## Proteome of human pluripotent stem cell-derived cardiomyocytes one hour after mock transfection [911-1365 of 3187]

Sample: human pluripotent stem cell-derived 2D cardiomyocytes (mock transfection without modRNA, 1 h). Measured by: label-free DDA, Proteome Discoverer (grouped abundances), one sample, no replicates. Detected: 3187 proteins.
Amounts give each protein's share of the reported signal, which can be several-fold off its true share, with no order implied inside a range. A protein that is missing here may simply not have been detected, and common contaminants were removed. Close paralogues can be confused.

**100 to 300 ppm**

| gene | protein name |
| --- | --- |
| ACAT2 | Acetyl-CoA acetyltransferase, cytosolic |
| ALDH9A1 | 4-trimethylaminobutyraldehyde dehydrogenase |
| ALYREF | THO complex subunit 4 |
| APEH | Acylamino-acid-releasing enzyme |
| API5 | Apoptosis inhibitor 5 |
| BANF1 | Barrier-to-autointegration factor |
| CBX5 | Chromobox protein homolog 5 |
| CCAR2 | Cell cycle and apoptosis regulator protein 2 |
| CDC37 | Hsp90 co-chaperone Cdc37 |
| COTL1 | Coactosin-like protein |
| CPNE1 | Copine-1 |
| CSNK2A1 | Casein kinase II subunit alpha |
| DDAH2 | Putative hydrolase DDAH2 |
| DNAJA1 | DnaJ homolog subfamily A member 1 |
| DUSP3 | Dual specificity protein phosphatase 3 |
| EFTUD2 | 116 kDa U5 small nuclear ribonucleoprotein component |
| EIF4G2 | Eukaryotic translation initiation factor 4 gamma 2 |
| ERLIN2 | Erlin-2 |
| ERP44 | Endoplasmic reticulum resident protein 44 |
| FABP5 | Fatty acid-binding protein 5 |
| FAHD1 | Oxaloacetate tautomerase FAHD1, mitochondrial |
| FBL | rRNA 2'-O-methyltransferase fibrillarin |
| FDPS | Farnesyl pyrophosphate synthase |
| GFM1 | Elongation factor G, mitochondrial |
| GLG1 | Golgi apparatus protein 1 |
| GRB2 | Growth factor receptor-bound protein 2 |
| GSTM2 | Glutathione S-transferase Mu 2 |
| H2AZ2 | Histone H2A.V |
| HAGH | Hydroxyacylglutathione hydrolase, mitochondrial |
| HDHD5 | Haloacid dehalogenase-like hydrolase domain-containing 5 |
| HDLBP | Vigilin |
| HNRNPAB | Heterogeneous nuclear ribonucleoprotein A/B |
| HSDL1 | Inactive hydroxysteroid dehydrogenase-like protein 1 |
| IMPDH2 | Inosine-5'-monophosphate dehydrogenase 2 |
| LSS | Lanosterol synthase |
| LYPLA1 | Acyl-protein thioesterase 1 |
| MANF | Mesencephalic astrocyte-derived neurotrophic factor |
| MFN2 | Mitofusin-2 |
| MIF | Macrophage migration inhibitory factor |
| MRPL12 | Large ribosomal subunit protein bL12m |
| MTX2 | Metaxin-2 |
| NDUFA5 | NADH dehydrogenase [ubiquinone] 1 alpha subcomplex subunit 5 |
| NDUFA8 | NADH dehydrogenase [ubiquinone] 1 alpha subcomplex subunit 8 |
| NDUFV2 | NADH dehydrogenase [ubiquinone] flavoprotein 2, mitochondrial |
| NT5C2 | Cytosolic purine 5'-nucleotidase |
| NUDT5 | ADP-sugar pyrophosphatase |
| NUP93 | Nuclear pore complex protein Nup93 |
| PAK2 | Serine/threonine-protein kinase PAK 2 |
| PCNA | Proliferating cell nuclear antigen |
| PGM3 | Phosphoacetylglucosamine mutase |
| POPDC2 | Popeye domain-containing protein 2 |
| PPIL1 | Peptidyl-prolyl cis-trans isomerase-like 1 |
| PRPS1 | Ribose-phosphate pyrophosphokinase 1 |
| PSMA4 | Proteasome subunit alpha type-4 |
| PSMA6 | Proteasome subunit alpha type-6 |
| PSMD8 | 26S proteasome non-ATPase regulatory subunit 8 |
| PTCD3 | Small ribosomal subunit protein mS39 |
| PTGR1 | Prostaglandin reductase 1 |
| PUF60 | Poly(U)-binding-splicing factor PUF60 |
| RAB14 | Ras-related protein Rab-14 |
| RAB7A | Ras-related protein Rab-7a |
| RBBP7 | Histone-binding protein RBBP7 |
| RBP1 | Retinol-binding protein 1 |
| RFTN1 | Raftlin |
| RPL24 | Large ribosomal subunit protein eL24 |
| RPL35 | Large ribosomal subunit protein uL29 |
| RPL38 | Large ribosomal subunit protein eL38 |
| SARS2 | Serine--tRNA ligase, mitochondrial |
| SERPINB6 | Serpin B6 |
| SF1 | Splicing factor 1 |
| SLC25A13 | Electrogenic aspartate/glutamate antiporter SLC25A13, mitochondrial |
| SRSF2 | Serine/arginine-rich splicing factor 2 |
| SRSF6 | Serine/arginine-rich splicing factor 6 |
| STAT3 | Signal transducer and activator of transcription 3 |
| STYXL2 | Serine/threonine/tyrosine-interacting-like protein 2 |
| SUGP2 | SURP and G-patch domain-containing protein 2 |
| SYNM | Synemin |
| TARDBP | TAR DNA-binding protein 43 |
| TFAM | Transcription factor A, mitochondrial |
| TRMT10C | tRNA methyltransferase 10 homolog C |
| TXN | Thioredoxin |
| UCHL3 | Ubiquitin carboxyl-terminal hydrolase isozyme L3 |
| VASP | Vasodilator-stimulated phosphoprotein |

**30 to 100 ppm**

| gene name | protein name |
| --- | --- |
| ABCE1 | ATP-binding cassette sub-family E member 1 |
| ABCF1 | ATP-binding cassette sub-family F member 1 |
| ACAA1 | 3-ketoacyl-CoA thiolase, peroxisomal |
| ACAD8 | Isobutyryl-CoA dehydrogenase, mitochondrial |
| ACADSB | Short/branched chain specific acyl-CoA dehydrogenase, mitochondrial |
| ACIN1 | Apoptotic chromatin condensation inducer in the nucleus |
| ACOT13 | Acyl-coenzyme A thioesterase 13 |
| ACP1 | Low molecular weight phosphotyrosine protein phosphatase |
| ADD3 | Gamma-adducin |
| ADSL | Adenylosuccinate lyase |
| AFDN | Afadin |
| AGK | Acylglycerol kinase, mitochondrial |
| AHSA1 | Activator of 90 kDa heat shock protein ATPase homolog 1 |
| AK4 | Adenylate kinase 4, mitochondrial |
| ALDH16A1 | Aldehyde dehydrogenase family 16 member A1 |
| ALDH2 | Aldehyde dehydrogenase, mitochondrial |
| ANP32E | Acidic leucine-rich nuclear phosphoprotein 32 family member E |
| ANXA7 | Annexin A7 |
| APMAP | Adipocyte plasma membrane-associated protein |
| APOO | MICOS complex subunit MIC26 |
| APOOL | MICOS complex subunit MIC27 |
| ARL8B | ADP-ribosylation factor-like protein 8B |
| ARPC4 | Actin-related protein 2/3 complex subunit 4 |
| ARPC5 | Actin-related protein 2/3 complex subunit 5 |
| ATAD1 | Outer mitochondrial transmembrane helix translocase |
| ATOX1 | Copper transport protein ATOX1 |
| ATP6V1A | V-type proton ATPase catalytic subunit A |
| BAX | Apoptosis regulator BAX |
| BCAP29 | B-cell receptor-associated protein 29 |
| BCLAF1 | Bcl-2-associated transcription factor 1 |
| BLVRA | Biliverdin reductase A |
| BLVRB | Flavin reductase (NADPH) |
| BPNT1 | 3'(2'),5'-bisphosphate nucleotidase 1 |
| BTF3 | Transcription factor BTF3 |
| BUB3 | Mitotic checkpoint protein BUB3 |
| C1orf198 | Uncharacterized protein C1orf198 |
| CACYBP | Calcyclin-binding protein |
| CAD | Multifunctional protein CAD |
| CAPG | Macrophage-capping protein |
| CAPRIN1 | Caprin-1 |
| CAPZA1 | F-actin-capping protein subunit alpha-1 |
| CARHSP1 | Calcium-regulated heat-stable protein 1 |
| CAV1 | Caveolin-1 |
| CAVIN3 | Caveolae-associated protein 3 |
| CEP170 | Centrosomal protein of 170 kDa |
| CHCHD6 | MICOS complex subunit MIC25 |
| CHMP4B | Charged multivesicular body protein 4b |
| CLINT1 | Clathrin interactor 1 |
| CMPK1 | UMP-CMP kinase |
| CNN2 | Calponin-2 |
| CNP | 2',3'-cyclic-nucleotide 3'-phosphodiesterase |
| CNPY2 | Protein canopy homolog 2 |
| COPS2 | COP9 signalosome complex subunit 2 |
| COPS5 | COP9 signalosome complex subunit 5 |
| COPS6 | COP9 signalosome complex subunit 6 |
| COQ9 | Ubiquinone biosynthesis protein COQ9, mitochondrial |
| CORO1C | Coronin-1C |
| CORO6 | Coronin-6 |
| COX17 | Cytochrome c oxidase copper chaperone |
| COX7A2 | Cytochrome c oxidase subunit 7A2, mitochondrial |
| CPNE3 | Copine-3 |
| CPT1B | Carnitine O-palmitoyltransferase 1, muscle isoform |
| CRAT | Carnitine O-acetyltransferase |
| CSDE1 | Cold shock domain-containing protein E1 |
| CSNK1A1 | Casein kinase I isoform alpha |
| CSPG4 | Chondroitin sulfate proteoglycan 4 |
| CSTB | Cystatin-B |
| CTPS1 | CTP synthase 1 |
| CTSC | Dipeptidyl peptidase 1 |
| CYB5A | Cytochrome b5 |
| CYB5B | Cytochrome b5 type B |
| CYFIP2 | Cytoplasmic FMR1-interacting protein 2 |
| DAG1 | Dystroglycan 1 |
| DAP3 | Small ribosomal subunit protein mS29 |
| DARS2 | Aspartate--tRNA ligase, mitochondrial |
| DAZAP1 | DAZ-associated protein 1 |
| DBNL | Drebrin-like protein |
| DDAH1 | N(G),N(G)-dimethylarginine dimethylaminohydrolase 1 |
| DDX19A | ATP-dependent RNA helicase DDX19A |
| DDX46 | Probable ATP-dependent RNA helicase DDX46 |
| DEK | Protein DEK |
| DGLUCY | D-glutamate cyclase, mitochondrial |
| DHX30 | ATP-dependent RNA helicase DHX30 |
| DNAJC7 | DnaJ homolog subfamily C member 7 |
| DNM2 | Dynamin-2 |
| DPP7 | Dipeptidyl peptidase 2 |
| DSG2 | Desmoglein-2 |
| DTYMK | Thymidylate kinase |
| EIF2S2 | Eukaryotic translation initiation factor 2 subunit 2 |
| EIF3D | Eukaryotic translation initiation factor 3 subunit D |
| EIF3H | Eukaryotic translation initiation factor 3 subunit H |
| EIF3J | Eukaryotic translation initiation factor 3 subunit J |
| EIF3K | Eukaryotic translation initiation factor 3 subunit K |
| EIF4E | Eukaryotic translation initiation factor 4E |
| EIF4H | Eukaryotic translation initiation factor 4H |
| EIF5 | Eukaryotic translation initiation factor 5 |
| EIF6 | Eukaryotic translation initiation factor 6 |
| EMD | Emerin |
| ENAH | Protein enabled homolog |
| ERGIC1 | Endoplasmic reticulum-Golgi intermediate compartment protein 1 |
| ERH | Enhancer of rudimentary homolog |
| ETF1 | Eukaryotic peptide chain release factor subunit 1 |
| FAM98B | Protein FAM98B |
| FARP1 | FERM, ARHGEF and pleckstrin domain-containing protein 1 |
| FARSA | Phenylalanine--tRNA ligase alpha subunit |
| FDXR | NADPH:adrenodoxin oxidoreductase, mitochondrial |
| FKBP4 | Peptidyl-prolyl cis-trans isomerase FKBP4 |
| FLII | Protein flightless-1 homolog |
| FLOT2 | Flotillin-2 |
| FTH1 | Ferritin heavy chain |
| FUBP3 | Far upstream element-binding protein 3 |
| G3BP1 | Ras GTPase-activating protein-binding protein 1 |
| GATM | Glycine amidinotransferase, mitochondrial |
| GCDH | Glutaryl-CoA dehydrogenase, mitochondrial |
| GET3 | ATPase GET3 |
| GHITM | Growth hormone-inducible transmembrane protein |
| GLB1 | Beta-galactosidase |
| GNAS | Guanine nucleotide-binding protein G(s) subunit alpha isoforms XLas |
| GNB2 | Guanine nucleotide-binding protein G(I)/G(S)/G(T) subunit beta-2 |
| GPS1 | COP9 signalosome complex subunit 1 |
| GPX1 | Glutathione peroxidase 1 |
| GPX7 | Glutathione peroxidase 7 |
| GRN | Progranulin |
| GSS | Glutathione synthetase |
| H1-10 | Histone H1.10 |
| HAPLN1 | Hyaluronan and proteoglycan link protein 1 |
| HCCS | Holocytochrome c-type synthase |
| HDAC2 | Histone deacetylase 2 |
| HEBP1 | Heme-binding protein 1 |
| HEBP2 | Heme-binding protein 2 |
| HGS | Hepatocyte growth factor-regulated tyrosine kinase substrate |
| HIBADH | 3-hydroxyisobutyrate dehydrogenase, mitochondrial |
| HIBCH | 3-hydroxyisobutyryl-CoA hydrolase, mitochondrial |
| HMGB3 | High mobility group protein B3 |
| HMOX2 | Heme oxygenase 2 |
| HNRNPDL | Heterogeneous nuclear ribonucleoprotein D-like |
| HSD17B4 | Peroxisomal multifunctional enzyme type 2 |
| HSPB8 | Heat shock protein beta-8 |
| IRGQ | Immunity-related GTPase family Q protein |
| ISOC2 | Isochorismatase domain-containing protein 2 |
| IST1 | IST1 homolog |
| ITGA5 | Integrin alpha-5 |
| ITGA7 | Integrin alpha-7 |
| JPH2 | Junctophilin-2 |
| KGD4 | Alpha-ketoglutarate dehydrogenase component 4 |
| KIF13A | Kinesin-like protein KIF13A |
| KPNA2 | Importin subunit alpha-1 |
| KPNA6 | Importin subunit alpha-7 |
| LAMP1 | Lysosome-associated membrane glycoprotein 1 |
| LANCL1 | Glutathione S-transferase LANCL1 |
| LARS2 | Leucine--tRNA ligase, mitochondrial |
| LASP1 | LIM and SH3 domain protein 1 |
| LIMS2 | LIM and senescent cell antigen-like-containing domain protein 2 |
| LMAN1 | Protein ERGIC-53 |
| LMCD1 | LIM and cysteine-rich domains protein 1 |
| LRPAP1 | Alpha-2-macroglobulin receptor-associated protein |
| LTBP1 | Latent-transforming growth factor beta-binding protein 1 |
| LYPLA2 | Acyl-protein thioesterase 2 |
| MACROH2A1 | Core histone macro-H2A.1 |
| MAP3K20 | Mitogen-activated protein kinase kinase kinase 20 |
| MAT2A | S-adenosylmethionine synthase isoform type-2 |
| MAVS | Mitochondrial antiviral-signaling protein |
| MCCC1 | Methylcrotonoyl-CoA carboxylase subunit alpha, mitochondrial |
| MCM4 | DNA replication licensing factor MCM4 |
| MCM5 | DNA replication licensing factor MCM5 |
| MCM6 | DNA replication licensing factor MCM6 |
| MCM7 | DNA replication licensing factor MCM7 |
| ME2 | NAD-dependent malic enzyme, mitochondrial |
| MESD | LRP chaperone MESD |
| MICOS10 | MICOS complex subunit MIC10 |
| MICOS13 | MICOS complex subunit MIC13 |
| MLEC | Malectin |
| MLYCD | Malonyl-CoA decarboxylase, mitochondrial |
| MMUT | Methylmalonyl-CoA mutase, mitochondrial |
| MPST | 3-mercaptopyruvate sulfurtransferase |
| MRPL3 | Large ribosomal subunit protein uL3m |
| MRPL37 | Large ribosomal subunit protein mL37 |
| MRPL4 | Large ribosomal subunit protein uL4m |
| MRPL45 | Large ribosomal subunit protein mL45 |
| MRPL46 | Large ribosomal subunit protein mL46 |
| MRPS2 | Small ribosomal subunit protein uS2m |
| MRPS26 | Small ribosomal subunit protein mS26 |
| MRPS27 | Small ribosomal subunit protein mS27 |
| MRPS31 | Small ribosomal subunit protein mS31 |
| MRPS34 | Small ribosomal subunit protein mS34 |
| MRPS35 | Small ribosomal subunit protein mS35 |
| MRPS5 | Small ribosomal subunit protein uS5m |
| MRPS7 | Small ribosomal subunit protein uS7m |
| MRPS9 | Small ribosomal subunit protein uS9m |
| MT-ATP6 | ATP synthase F(0) complex subunit a |
| MT-CO1 | Cytochrome c oxidase subunit 1 |
| MTDH | Protein LYRIC |
| MTPN | Myotrophin |
| MYOM2 | Myomesin-2 |
| NAE1 | NEDD8-activating enzyme E1 regulatory subunit |
| NAGK | N-acetyl-D-glucosamine kinase |
| NAMPT | Nicotinamide phosphoribosyltransferase |
| NANS | N-acetylneuraminate-9-phosphate synthase |
| NCKAP1 | Nck-associated protein 1 |
| NDRG3 | Protein NDRG3 |
| NDUFA2 | NADH dehydrogenase [ubiquinone] 1 alpha subcomplex subunit 2 |
| NDUFA3 | NADH dehydrogenase [ubiquinone] 1 alpha subcomplex subunit 3 |
| NDUFB3 | NADH dehydrogenase [ubiquinone] 1 beta subcomplex subunit 3 |
| NDUFB4 | NADH dehydrogenase [ubiquinone] 1 beta subcomplex subunit 4 |
| NDUFB5 | NADH dehydrogenase [ubiquinone] 1 beta subcomplex subunit 5, mitochondrial |
| NDUFB6 | NADH dehydrogenase [ubiquinone] 1 beta subcomplex subunit 6 |
| NDUFB7 | NADH dehydrogenase [ubiquinone] 1 beta subcomplex subunit 7 |
| NDUFS4 | NADH dehydrogenase [ubiquinone] iron-sulfur protein 4, mitochondrial |
| NDUFS5 | NADH dehydrogenase [ubiquinone] iron-sulfur protein 5 |
| NDUFS7 | NADH dehydrogenase [ubiquinone] iron-sulfur protein 7, mitochondrial |
| NDUFS8 | NADH dehydrogenase [ubiquinone] iron-sulfur protein 8, mitochondrial |
| NEK7 | Serine/threonine-protein kinase Nek7 |
| NID2 | Nidogen-2 |
| NOLC1 | Nucleolar and coiled-body phosphoprotein 1 |
| NOP56 | Nucleolar protein 56 |
| NOP58 | Nucleolar protein 58 |
| NSDHL | Sterol-4-alpha-carboxylate 3-dehydrogenase, decarboxylating |
| NUCB1 | Nucleobindin-1 |
| NUDT21 | Cleavage and polyadenylation specificity factor subunit 5 |
| NUDT4 | Diphosphoinositol polyphosphate phosphohydrolase 2 |
| NXN | Nucleoredoxin |
| OTUD6B | Deubiquitinase OTUD6B |
| PACS1 | Phosphofurin acidic cluster sorting protein 1 |
| PACSIN2 | Protein kinase C and casein kinase substrate in neurons protein 2 |
| PAIP1 | Polyadenylate-binding protein-interacting protein 1 |
| PANK4 | 4'-phosphopantetheine phosphatase |
| PARVA | Alpha-parvin |
| PAWR | PRKC apoptosis WT1 regulator protein |
| PCCB | Propionyl-CoA carboxylase beta chain, mitochondrial |
| PDAP1 | 28 kDa heat- and acid-stable phosphoprotein |
| PDCD5 | Programmed cell death protein 5 |
| PEA15 | Astrocytic phosphoprotein PEA-15 |
| PFDN1 | Prefoldin subunit 1 |
| PGAM5 | Serine/threonine-protein phosphatase PGAM5, mitochondrial |
| PGM2 | Phosphopentomutase |
| PGRMC1 | Membrane-associated progesterone receptor component 1 |
| PIN1 | Peptidyl-prolyl cis-trans isomerase NIMA-interacting 1 |
| PITPNA | Phosphatidylinositol transfer protein alpha isoform |
| PITPNB | Phosphatidylinositol transfer protein beta isoform |
| PLAA | Phospholipase A-2-activating protein |
| PLD3 | 5'-3' exonuclease PLD3 |
| PLPBP | Pyridoxal phosphate homeostasis protein |
| PMPCA | Mitochondrial-processing peptidase subunit alpha |
| PNPT1 | Polyribonucleotide nucleotidyltransferase 1, mitochondrial |
| PPA2 | Inorganic pyrophosphatase 2, mitochondrial |
| PPM1B | Protein phosphatase 1B |
| PPM1G | Protein phosphatase 1G |
| PPP1R7 | Protein phosphatase 1 regulatory subunit 7 |
| PPP2R2A | Serine/threonine-protein phosphatase 2A 55 kDa regulatory subunit B alpha isoform |
| PPP4C | Serine/threonine-protein phosphatase 4 catalytic subunit |
| PPP5C | Serine/threonine-protein phosphatase 5 |
| PRMT5 | Protein arginine N-methyltransferase 5 |
| PRPF19 | Pre-mRNA-processing factor 19 |
| PRRC2C | Protein PRRC2C |
| PRXL2A | Peroxiredoxin-like 2A |
| PSMB2 | Proteasome subunit beta type-2 |
| PSMB4 | Proteasome subunit beta type-4 |
| PSMB6 | Proteasome subunit beta type-6 |
| PSMD14 | 26S proteasome non-ATPase regulatory subunit 14 |
| PSMD7 | 26S proteasome non-ATPase regulatory subunit 7 |
| PSMD9 | 26S proteasome non-ATPase regulatory subunit 9 |
| PSPC1 | Paraspeckle component 1 |
| PTGES3 | Prostaglandin E synthase 3 |
| PTGFRN | Prostaglandin F2 receptor negative regulator |
| PTPN11 | Tyrosine-protein phosphatase non-receptor type 11 |
| PURB | Transcriptional regulator protein Pur-beta |
| PXN | Paxillin |
| QDPR | Dihydropteridine reductase |
| RAB5B | Ras-related protein Rab-5B |
| RAB6A | Ras-related protein Rab-6A |
| RANBP1 | Ran-specific GTPase-activating protein |
| RANGAP1 | Ran GTPase-activating protein 1 |
| RAP1GDS1 | Rap1 GTPase-GDP dissociation stimulator 1 |
| RBM20 | RNA-binding protein 20 |
| RBM24 | RNA-binding protein 24 |
| RBM4 | RNA-binding protein 4 |
| RBPMS | RNA-binding protein with multiple splicing |
| RCSD1 | CapZ-interacting protein |
| RDH13 | Retinol dehydrogenase 13 |
| REEP6 | Receptor expression-enhancing protein 6 |
| REXO2 | Oligoribonuclease, mitochondrial |
| RHOT2 | Mitochondrial Rho GTPase 2 |
| RIC8A | Chaperone Ric-8A |
| RPA1 | Replication protein A 70 kDa DNA-binding subunit |
| RPL22 | Large ribosomal subunit protein eL22 |
| RPL23 | Large ribosomal subunit protein uL14 |
| RPL37A | Large ribosomal subunit protein eL43 |
| RPLP1 | Large ribosomal subunit protein P1 |
| RPS24 | Small ribosomal subunit protein eS24 |
| RPS26 | Small ribosomal subunit protein eS26 |
| RPS6KA3 | Ribosomal protein S6 kinase alpha-3 |
| RRM1 | Ribonucleoside-diphosphate reductase large subunit |
| RSU1 | Ras suppressor protein 1 |
| S100A10 | Protein S100-A10 |
| SAFB | Scaffold attachment factor B1 |
| SAR1B | Small COPII coat GTPase SAR1B |
| SBDS | Ribosome maturation protein SBDS |
| SCCPDH | Saccharopine dehydrogenase-like oxidoreductase |
| SCP2 | Sterol carrier protein 2 |
| SCRN1 | Secernin-1 |
| SEC13 | Protein SEC13 homolog |
| SEC22B | Vesicle-trafficking protein SEC22b |
| SEC24C | Protein transport protein Sec24C |
| SF3A3 | Splicing factor 3A subunit 3 |
| SGTA | Small glutamine-rich tetratricopeptide repeat-containing protein alpha |
| SLC25A1 | Tricarboxylate transport protein, mitochondrial |
| SLC25A20 | Mitochondrial carnitine/acylcarnitine carrier protein |
| SLC2A1 | Solute carrier family 2, facilitated glucose transporter member 1 |
| SLC2A3 | Solute carrier family 2, facilitated glucose transporter member 3 |
| SMARCC2 | SWI/SNF complex subunit SMARCC2 |
| SNRPA | U1 small nuclear ribonucleoprotein A |
| SNRPA1 | U2 small nuclear ribonucleoprotein A' |
| SNRPB | Small nuclear ribonucleoprotein-associated proteins B and B' |
| SNRPD1 | Small nuclear ribonucleoprotein Sm D1 |
| SNRPD3 | Small nuclear ribonucleoprotein Sm D3 |
| SNX12 | Sorting nexin-12 |
| SNX3 | Sorting nexin-3 |
| SNX6 | Sorting nexin-6 |
| SOD2 | Superoxide dismutase [Mn], mitochondrial |
| SORD | Sorbitol dehydrogenase |
| SPCS2 | Signal peptidase complex subunit 2 |
| SPRYD4 | SPRY domain-containing protein 4 |
| SRP68 | Signal recognition particle subunit SRP68 |
| SRRM2 | Serine/arginine repetitive matrix protein 2 |
| STAM | Signal transducing adapter molecule 1 |
| STAT1 | Signal transducer and activator of transcription 1-alpha/beta |
| STK39 | STE20/SPS1-related proline-alanine-rich protein kinase |
| STRN3 | Striatin-3 |
| SYNCRIP | Heterogeneous nuclear ribonucleoprotein Q |
| SYNJ2BP | Synaptojanin-2-binding protein |
| SYNPO2 | Synaptopodin-2 |
| TARS2 | Threonine--tRNA ligase, mitochondrial |
| TBC1D4 | TBC1 domain family member 4 |
| TBCB | Tubulin-folding cofactor B |
| TCERG1 | Transcription elongation regulator 1 |
| THBS1 | Thrombospondin-1 |
| TIMM13 | Mitochondrial import inner membrane translocase subunit Tim13 |
| TIPRL | TIP41-like protein |
| TMED2 | Transmembrane emp24 domain-containing protein 2 |
| TMEM14C | Transmembrane protein 14C |
| TMEM70 | Transmembrane protein 70, mitochondrial |
| TMPO | Lamina-associated polypeptide 2, isoform alpha |
| TNS1 | Tensin-1 |
| TOMM22 | Mitochondrial import receptor subunit TOM22 homolog |
| TOMM40 | Mitochondrial import receptor subunit TOM40 homolog |
| TPD52L2 | Tumor protein D54 |
| TPM3 | Tropomyosin alpha-3 chain |
| TPM4 | Tropomyosin alpha-4 chain |
| TPP1 | Tripeptidyl-peptidase 1 |
| TPR | Nucleoprotein TPR |
| TRA2B | Transformer-2 protein homolog beta |
| TRIOBP | TRIO and F-actin-binding protein |
| TSFM | Elongation factor Ts, mitochondrial |
| TSG101 | Tumor susceptibility gene 101 protein |
| TST | Thiosulfate sulfurtransferase |
| TXLNB | Beta-taxilin |
| TXNDC17 | Thioredoxin domain-containing protein 17 |
| UBA3 | NEDD8-activating enzyme E1 catalytic subunit |
| UBA6 | Ubiquitin-like modifier-activating enzyme 6 |
| UBAP2L | Ubiquitin-associated protein 2-like |
| UBE2I | SUMO-conjugating enzyme UBC9 |
| UBE2M | NEDD8-conjugating enzyme Ubc12 |
| UPF1 | Regulator of nonsense transcripts 1 |
| UQCR10 | Cytochrome b-c1 complex subunit 9 |
| USP28 | Ubiquitin carboxyl-terminal hydrolase 28 |
| USP9X | Ubiquitin carboxyl-terminal hydrolase 9X |
| VAPB | Vesicle-associated membrane protein-associated protein B/C |
| VPS29 | Vacuolar protein sorting-associated protein 29 |
| VTA1 | Vacuolar protein sorting-associated protein VTA1 homolog |
| WARS1 | Tryptophan--tRNA ligase, cytoplasmic |
| WASF1 | Actin-binding protein WASF1 |
| XPO7 | Exportin-7 |